**Helicobacter pylori ftsH ATP-dependent zinc metalloprotease FtsH**

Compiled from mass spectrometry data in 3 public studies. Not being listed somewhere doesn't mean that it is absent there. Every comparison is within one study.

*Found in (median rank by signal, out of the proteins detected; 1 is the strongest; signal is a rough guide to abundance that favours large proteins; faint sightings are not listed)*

• cultured cells | rank 200 of 1100 (3 studies, 83 to 290)

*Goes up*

• trypsin shaving vs no trypsin, 10 min, unfixed cells — shaving supernatant of live Helicobacter pylori strain J99 cells — 520-fold (n=4)
• trypsin shaving vs no trypsin, 20 min, unfixed cells — shaving supernatant of live Helicobacter pylori strain J99 cells — 130-fold (n=4)
• trypsin shaving vs no trypsin, 30 min, unfixed cells — shaving supernatant of live Helicobacter pylori strain J99 cells — 180-fold (n=4)
• trypsin shaving vs no trypsin, 10 min, PFA-fixed cells — shaving supernatant of live Helicobacter pylori strain J99 cells — 160-fold (n=4)
• trypsin shaving vs no trypsin, 30 min, PFA-fixed cells — shaving supernatant of live Helicobacter pylori strain J99 cells — 480-fold (n=4)